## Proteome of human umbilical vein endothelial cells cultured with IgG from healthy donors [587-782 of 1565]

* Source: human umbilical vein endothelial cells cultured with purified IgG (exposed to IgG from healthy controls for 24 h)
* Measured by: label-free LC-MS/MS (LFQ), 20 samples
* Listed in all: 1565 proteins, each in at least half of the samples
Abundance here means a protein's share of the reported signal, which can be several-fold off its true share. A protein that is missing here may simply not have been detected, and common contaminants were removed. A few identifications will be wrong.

{"gene": "EFEMP1", "protein_id": "Q12805", "abundance (%)": 0.018}
{"gene": "ADIRF", "protein_id": "Q15847", "abundance (%)": 0.018}
{"gene": "GLG1", "protein_id": "Q92896", "abundance (%)": 0.018}
{"gene": "ARPC5", "protein_id": "O15511", "abundance (%)": 0.018}
{"gene": "EIF3L", "protein_id": "Q9Y262", "abundance (%)": 0.017}
{"gene": "SNRPA", "protein_id": "P09012", "abundance (%)": 0.017}
{"gene": "MAP1B", "protein_id": "P46821", "abundance (%)": 0.017}
{"gene": "PSMB1", "protein_id": "P20618", "abundance (%)": 0.017}
{"gene": "ALYREF", "protein_id": "Q86V81", "abundance (%)": 0.017}
{"gene": "ACOT9", "protein_id": "Q9Y305", "abundance (%)": 0.017}
{"gene": "IMMT", "protein_id": "Q16891", "abundance (%)": 0.017}
{"gene": "H1-0", "protein_id": "P07305", "abundance (%)": 0.017}
{"gene": "PRKDC", "protein_id": "P78527", "abundance (%)": 0.017}
{"gene": "DYNC1LI2", "protein_id": "O43237", "abundance (%)": 0.017}
{"gene": "LMAN1", "protein_id": "P49257", "abundance (%)": 0.017}
{"gene": "AP2B1", "protein_id": "P63010", "abundance (%)": 0.017}
{"gene": "NES", "protein_id": "P48681", "abundance (%)": 0.017}
{"gene": "ARF1/ARF3", "protein_id": "P84077", "abundance (%)": 0.017}
{"gene": "CYB5B", "protein_id": "O43169", "abundance (%)": 0.017}
{"gene": "RPL36", "protein_id": "Q9Y3U8", "abundance (%)": 0.017}
{"gene": "MTPN", "protein_id": "P58546", "abundance (%)": 0.017}
{"gene": "LRRC59", "protein_id": "Q96AG4", "abundance (%)": 0.017}
{"gene": "SEC13", "protein_id": "P55735", "abundance (%)": 0.017}
{"gene": "UBE2V1", "protein_id": "Q13404", "abundance (%)": 0.017}
{"gene": "AP1B1", "protein_id": "Q10567", "abundance (%)": 0.017}
{"gene": "SEPTIN9", "protein_id": "Q9UHD8", "abundance (%)": 0.017}
{"gene": "ATP5IF1", "protein_id": "Q9UII2", "abundance (%)": 0.017}
{"gene": "PLIN3", "protein_id": "O60664", "abundance (%)": 0.017}
{"gene": "FABP5", "protein_id": "Q01469", "abundance (%)": 0.017}
{"gene": "SNU13", "protein_id": "P55769", "abundance (%)": 0.017}
{"gene": "SRP9", "protein_id": "P49458", "abundance (%)": 0.017}
{"gene": "DECR1", "protein_id": "Q16698", "abundance (%)": 0.017}
{"gene": "ARPC2", "protein_id": "O15144", "abundance (%)": 0.017}
{"gene": "NUTF2", "protein_id": "P61970", "abundance (%)": 0.017}
{"gene": "FKBP9", "protein_id": "O95302", "abundance (%)": 0.017}
{"gene": "PSMA7", "protein_id": "O14818", "abundance (%)": 0.017}
{"gene": "RTCB", "protein_id": "Q9Y3I0", "abundance (%)": 0.017}
{"gene": "STOML2", "protein_id": "Q9UJZ1", "abundance (%)": 0.017}
{"gene": "FIS1", "protein_id": "Q9Y3D6", "abundance (%)": 0.017}
{"gene": "DNM2", "protein_id": "P50570", "abundance (%)": 0.017}
{"gene": "FKBP4", "protein_id": "Q02790", "abundance (%)": 0.017}
{"gene": "NUCB1", "protein_id": "Q02818", "abundance (%)": 0.017}
{"gene": "SLC25A1", "protein_id": "P53007", "abundance (%)": 0.017}
{"gene": "TARDBP", "protein_id": "Q13148", "abundance (%)": 0.016}
{"gene": "OLA1", "protein_id": "Q9NTK5", "abundance (%)": 0.016}
{"gene": "CAPZA2", "protein_id": "P47755", "abundance (%)": 0.016}
{"gene": "TARS1", "protein_id": "P26639", "abundance (%)": 0.016}
{"gene": "PPP2CB", "protein_id": "P62714", "abundance (%)": 0.016}
{"gene": "B4DVJ0", "protein_id": "B4DVJ0", "abundance (%)": 0.016}
{"gene": "PSMC1", "protein_id": "P62191", "abundance (%)": 0.016}
{"gene": "PSAT1", "protein_id": "Q9Y617", "abundance (%)": 0.016}
{"gene": "SARS1", "protein_id": "P49591", "abundance (%)": 0.016}
{"gene": "SEPTIN11", "protein_id": "Q9NVA2", "abundance (%)": 0.016}
{"gene": "COMT", "protein_id": "P21964", "abundance (%)": 0.016}
{"gene": "HMGN1", "protein_id": "P05114", "abundance (%)": 0.016}
{"gene": "ETFB", "protein_id": "P38117", "abundance (%)": 0.016}
{"gene": "DNAJB11", "protein_id": "Q9UBS4", "abundance (%)": 0.016}
{"gene": "GCN1", "protein_id": "Q92616", "abundance (%)": 0.016}
{"gene": "APRT", "protein_id": "P07741", "abundance (%)": 0.016}
{"gene": "ALDH18A1", "protein_id": "P54886", "abundance (%)": 0.016}
{"gene": "TRA2B", "protein_id": "P62995", "abundance (%)": 0.016}
{"gene": "HNRNPA0", "protein_id": "Q13151", "abundance (%)": 0.016}
{"gene": "RAB7A", "protein_id": "P51149", "abundance (%)": 0.016}
{"gene": "SLC25A24", "protein_id": "Q6NUK1", "abundance (%)": 0.016}
{"gene": "PSMD4", "protein_id": "P55036", "abundance (%)": 0.016}
{"gene": "QARS1", "protein_id": "P47897", "abundance (%)": 0.016}
{"gene": "TMX1", "protein_id": "Q9H3N1", "abundance (%)": 0.016}
{"gene": "ECI2", "protein_id": "O75521", "abundance (%)": 0.016}
{"gene": "HDLBP", "protein_id": "Q00341", "abundance (%)": 0.016}
{"gene": "SH3BGRL", "protein_id": "O75368", "abundance (%)": 0.016}
{"gene": "SF1", "protein_id": "Q15637", "abundance (%)": 0.016}
{"gene": "EWSR1", "protein_id": "Q01844", "abundance (%)": 0.015}
{"gene": "RPL27", "protein_id": "P61353", "abundance (%)": 0.015}
{"gene": "TAGLN", "protein_id": "Q01995", "abundance (%)": 0.015}
{"gene": "BLVRB", "protein_id": "P30043", "abundance (%)": 0.015}
{"gene": "DAP", "protein_id": "P51397", "abundance (%)": 0.015}
{"gene": "SPCS3", "protein_id": "P61009", "abundance (%)": 0.015}
{"gene": "ANXA7", "protein_id": "P20073", "abundance (%)": 0.015}
{"gene": "ETFA", "protein_id": "P13804", "abundance (%)": 0.015}
{"gene": "YES1", "protein_id": "P07947", "abundance (%)": 0.015}
{"gene": "ACO2", "protein_id": "Q99798", "abundance (%)": 0.015}
{"gene": "OAT", "protein_id": "P04181", "abundance (%)": 0.015}
{"gene": "ACAT1", "protein_id": "P24752", "abundance (%)": 0.015}
{"gene": "EMD", "protein_id": "P50402", "abundance (%)": 0.015}
{"gene": "RAD23A", "protein_id": "P54725", "abundance (%)": 0.015}
{"gene": "CTNND1", "protein_id": "O60716", "abundance (%)": 0.015}
{"gene": "VARS1", "protein_id": "P26640", "abundance (%)": 0.015}
{"gene": "AHNAK2", "protein_id": "Q8IVF2", "abundance (%)": 0.015}
{"gene": "CAPRIN1", "protein_id": "Q14444", "abundance (%)": 0.015}
{"gene": "EIF6", "protein_id": "P56537", "abundance (%)": 0.015}
{"gene": "LMAN2", "protein_id": "Q12907", "abundance (%)": 0.015}
{"gene": "SEC31A", "protein_id": "O94979", "abundance (%)": 0.015}
{"gene": "ECH1", "protein_id": "Q13011", "abundance (%)": 0.015}
{"gene": "ANXA11", "protein_id": "P50995", "abundance (%)": 0.015}
{"gene": "DDX39A", "protein_id": "O00148", "abundance (%)": 0.015}
{"gene": "DNAJA2", "protein_id": "O60884", "abundance (%)": 0.015}
{"gene": "PSPC1", "protein_id": "Q8WXF1", "abundance (%)": 0.015}
{"gene": "IPO7", "protein_id": "O95373", "abundance (%)": 0.015}
{"gene": "MYO1C", "protein_id": "O00159", "abundance (%)": 0.015}
{"gene": "PAFAH1B1", "protein_id": "P43034", "abundance (%)": 0.015}
{"gene": "DLST", "protein_id": "P36957", "abundance (%)": 0.015}
{"gene": "G3BP2", "protein_id": "Q9UN86", "abundance (%)": 0.015}
{"gene": "MMRN1", "protein_id": "Q13201", "abundance (%)": 0.015}
{"gene": "SWAP70", "protein_id": "Q9UH65", "abundance (%)": 0.015}
{"gene": "COPA", "protein_id": "P53621", "abundance (%)": 0.015}
{"gene": "IKBIP", "protein_id": "Q70UQ0", "abundance (%)": 0.015}
{"gene": "EIF4G1", "protein_id": "Q04637", "abundance (%)": 0.015}
{"gene": "EDF1", "protein_id": "O60869", "abundance (%)": 0.015}
{"gene": "GSTK1", "protein_id": "Q9Y2Q3", "abundance (%)": 0.015}
{"gene": "GNS", "protein_id": "P15586", "abundance (%)": 0.015}
{"gene": "SLC16A1", "protein_id": "P53985", "abundance (%)": 0.015}
{"gene": "ANP32B", "protein_id": "Q92688", "abundance (%)": 0.014}
{"gene": "EIF3H", "protein_id": "O15372", "abundance (%)": 0.014}
{"gene": "BZW1", "protein_id": "Q7L1Q6", "abundance (%)": 0.014}
{"gene": "RAB13", "protein_id": "P51153", "abundance (%)": 0.014}
{"gene": "SFXN3", "protein_id": "Q9BWM7", "abundance (%)": 0.014}
{"gene": "GLS", "protein_id": "O94925", "abundance (%)": 0.014}
{"gene": "LAP3", "protein_id": "P28838", "abundance (%)": 0.014}
{"gene": "NPEPPS", "protein_id": "P55786", "abundance (%)": 0.014}
{"gene": "PXN", "protein_id": "P49023", "abundance (%)": 0.014}
{"gene": "PDCD6IP", "protein_id": "Q8WUM4", "abundance (%)": 0.014}
{"gene": "FUBP3", "protein_id": "Q96I24", "abundance (%)": 0.014}
{"gene": "SRPRB", "protein_id": "Q9Y5M8", "abundance (%)": 0.014}
{"gene": "HSD17B10", "protein_id": "Q99714", "abundance (%)": 0.014}
{"gene": "BLMH", "protein_id": "Q13867", "abundance (%)": 0.014}
{"gene": "HSPA4", "protein_id": "P34932", "abundance (%)": 0.014}
{"gene": "SRSF6", "protein_id": "Q13247", "abundance (%)": 0.014}
{"gene": "SOD2", "protein_id": "P04179", "abundance (%)": 0.014}
{"gene": "ACTR2", "protein_id": "P61160", "abundance (%)": 0.014}
{"gene": "CAST", "protein_id": "P20810", "abundance (%)": 0.014}
{"gene": "GSPT1/GSPT2", "protein_id": "P15170", "abundance (%)": 0.014}
{"gene": "ELOVL1", "protein_id": "Q9BW60", "abundance (%)": 0.014}
{"gene": "ARRB1", "protein_id": "P49407", "abundance (%)": 0.014}
{"gene": "MESD", "protein_id": "Q14696", "abundance (%)": 0.014}
{"gene": "CPT1A", "protein_id": "P50416", "abundance (%)": 0.014}
{"gene": "UGP2", "protein_id": "Q16851", "abundance (%)": 0.014}
{"gene": "ALDH2", "protein_id": "P05091", "abundance (%)": 0.014}
{"gene": "DARS1", "protein_id": "P14868", "abundance (%)": 0.014}
{"gene": "MANF", "protein_id": "P55145", "abundance (%)": 0.014}
{"gene": "PCMT1", "protein_id": "P22061", "abundance (%)": 0.014}
{"gene": "AARS1", "protein_id": "P49588", "abundance (%)": 0.014}
{"gene": "HSPH1", "protein_id": "Q92598", "abundance (%)": 0.014}
{"gene": "DTYMK", "protein_id": "P23919", "abundance (%)": 0.014}
{"gene": "SEC23A", "protein_id": "Q15436", "abundance (%)": 0.014}
{"gene": "LRPPRC", "protein_id": "P42704", "abundance (%)": 0.014}
{"gene": "CDV3", "protein_id": "Q9UKY7", "abundance (%)": 0.014}
{"gene": "DBNL", "protein_id": "Q9UJU6", "abundance (%)": 0.014}
{"gene": "EIF3I", "protein_id": "Q13347", "abundance (%)": 0.014}
{"gene": "VASP", "protein_id": "P50552", "abundance (%)": 0.014}
{"gene": "PRDX5", "protein_id": "P30044", "abundance (%)": 0.014}
{"gene": "EHD1", "protein_id": "Q9H4M9", "abundance (%)": 0.013}
{"gene": "ESYT1", "protein_id": "Q9BSJ8", "abundance (%)": 0.013}
{"gene": "LXN", "protein_id": "Q9BS40", "abundance (%)": 0.013}
{"gene": "UQCRFS1/UQCRFS1P1", "protein_id": "P47985", "abundance (%)": 0.013}
{"gene": "SDHA", "protein_id": "P31040", "abundance (%)": 0.013}
{"gene": "IFITM3/IFITM2", "protein_id": "Q01628", "abundance (%)": 0.013}
{"gene": "PPP1CA", "protein_id": "P62136", "abundance (%)": 0.013}
{"gene": "HNRNPDL", "protein_id": "O14979", "abundance (%)": 0.013}
{"gene": "TM9SF3", "protein_id": "Q9HD45", "abundance (%)": 0.013}
{"gene": "PALM2AKAP2", "protein_id": "Q9Y2D5", "abundance (%)": 0.013}
{"gene": "COX5A", "protein_id": "P20674", "abundance (%)": 0.013}
{"gene": "TBCB", "protein_id": "Q99426", "abundance (%)": 0.013}
{"gene": "ALDH9A1", "protein_id": "P49189", "abundance (%)": 0.013}
{"gene": "PSMD1", "protein_id": "Q99460", "abundance (%)": 0.013}
{"gene": "CNN3", "protein_id": "Q15417", "abundance (%)": 0.013}
{"gene": "DYNLL1/DYNLL2", "protein_id": "P63167", "abundance (%)": 0.013}
{"gene": "SNAP23", "protein_id": "O00161", "abundance (%)": 0.013}
{"gene": "NDUFS6", "protein_id": "O75380", "abundance (%)": 0.013}
{"gene": "PRXL2A", "protein_id": "Q9BRX8", "abundance (%)": 0.013}
{"gene": "SRSF4", "protein_id": "Q08170", "abundance (%)": 0.013}
{"gene": "MACROH2A1", "protein_id": "O75367", "abundance (%)": 0.013}
{"gene": "VPS29", "protein_id": "Q9UBQ0", "abundance (%)": 0.013}
{"gene": "EIF4B", "protein_id": "P23588", "abundance (%)": 0.013}
{"gene": "TSPO", "protein_id": "P30536", "abundance (%)": 0.013}
{"gene": "CBX5", "protein_id": "P45973", "abundance (%)": 0.013}
{"gene": "PSMA4", "protein_id": "P25789", "abundance (%)": 0.013}
{"gene": "PSME2", "protein_id": "Q9UL46", "abundance (%)": 0.013}
{"gene": "NUCB2", "protein_id": "P80303", "abundance (%)": 0.013}
{"gene": "BZW2", "protein_id": "Q9Y6E2", "abundance (%)": 0.013}
{"gene": "DYNC1I2", "protein_id": "Q13409", "abundance (%)": 0.013}
{"gene": "ADH5", "protein_id": "P11766", "abundance (%)": 0.013}
{"gene": "CAPG", "protein_id": "P40121", "abundance (%)": 0.013}
{"gene": "HEXB", "protein_id": "P07686", "abundance (%)": 0.013}
{"gene": "PSMD13", "protein_id": "Q9UNM6", "abundance (%)": 0.013}
{"gene": "EIF3C/EIF3CL", "protein_id": "Q99613", "abundance (%)": 0.013}
{"gene": "FLOT2", "protein_id": "Q14254", "abundance (%)": 0.013}
{"gene": "UGGT1", "protein_id": "Q9NYU2", "abundance (%)": 0.013}
{"gene": "KPNA4", "protein_id": "O00629", "abundance (%)": 0.013}
{"gene": "PFKL", "protein_id": "P17858", "abundance (%)": 0.013}
{"gene": "PPA2", "protein_id": "Q9H2U2", "abundance (%)": 0.013}
{"gene": "NDUFS3", "protein_id": "O75489", "abundance (%)": 0.012}
{"gene": "UQCRH", "protein_id": "P07919", "abundance (%)": 0.012}
{"gene": "PPP1CB", "protein_id": "P62140", "abundance (%)": 0.012}
{"gene": "MGARP", "protein_id": "Q8TDB4", "abundance (%)": 0.012}
{"gene": "EIF3A", "protein_id": "Q14152", "abundance (%)": 0.012}
{"gene": "PDLIM7", "protein_id": "Q9NR12", "abundance (%)": 0.012}